Title: Homo sapiens CLDN10 (Claudin-10) [P78369]

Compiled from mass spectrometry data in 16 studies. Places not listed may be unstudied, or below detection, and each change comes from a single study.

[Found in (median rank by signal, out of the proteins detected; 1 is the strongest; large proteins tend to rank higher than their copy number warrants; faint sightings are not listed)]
• KM12L4a cells — rank 1900 of 5600 (1 study)
• exocrine pancreas — rank 1900 of 5800 (2 studies, 1400 to 2400)
• prostate cancer organoids — rank 2500 of 7100 (1 study)
• blastocyst — rank 2300 of 5800 (1 study)
• metastatic pancreatic ductal adenocarcinoma tumor — rank 3900 of 7000 (1 study)
• NT2-D1 cells — rank 3400 of 5000 (1 study)
• retinal pigment epithelium — rank 4800 of 7100 (1 study)
• MDA-MB-468 cells — rank 6000 of 11000 (1 study)
• prefrontal cortex — rank 5700 of 8500 (1 study)

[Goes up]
• term vs second trimester gestation [extracellular vesicles isolated from human amniotic fluid]: 4.4x (n=6)
• 5 µM FRB44 vs untreated [patient-derived GNS166 glioma stem cells cultured as adherent neural stem cell cultures]: 3.9x (n=4)
• 5 µM FRB56 vs untreated [patient-derived GNS166 glioma stem cells cultured as adherent neural stem cell cultures]: 3.1x (n=4)
• RMC-7977 (168 h) vs DMSO [human PANC-1 pancreatic cancer cells]: 5.8x (n=3)

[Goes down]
• ancestral SARS-CoV-2 (3 days) vs not infected [human Calu-3 lung adenocarcinoma cells]: 1.3x (n=3)
• alpha variant SARS-CoV-2 (3 days) vs not infected [human Calu-3 lung adenocarcinoma cells]: 1.5x (n=3)
• ancestral SARS-CoV-2 (7 days) vs UV-inactivated ancestral virus [human Calu-3 lung adenocarcinoma cells]: 1.4x (n=3)
• ancestral SARS-CoV-2 (7 days) vs not infected [human Calu-3 lung adenocarcinoma cells]: 1.4x (n=3)
• alpha variant SARS-CoV-2 (7 days) vs not infected [human Calu-3 lung adenocarcinoma cells]: 1.8x (n=3)
• CD44 siRNA knockdown vs control [human MDA-MB-468 breast cancer cells]: 1.3x (n=3)
• 12 h after enzymatic dissociation vs undissociated monolayer [human induced pluripotent stem cell-derived retinal pigment epithelium monolayers]: 3.7x (n=3)
• 48 h after enzymatic dissociation vs undissociated monolayer [human induced pluripotent stem cell-derived retinal pigment epithelium monolayers]: 2.8x (n=3)

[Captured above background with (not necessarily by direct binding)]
• claudin 10b pull-down vs GFP alone [anti-GFP pull-downs from MDCK-C7 cells expressing tagged human claudins or GFP]: 220x (n=4)

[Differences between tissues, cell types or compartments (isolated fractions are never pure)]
• ductal organoids vs exocrine tissue [Homo sapiens]: quantified only in Exocrine tissue (n=2)
• islets vs exocrine tissue, non-pregnant [Homo sapiens]: 3.1x lower (n=6)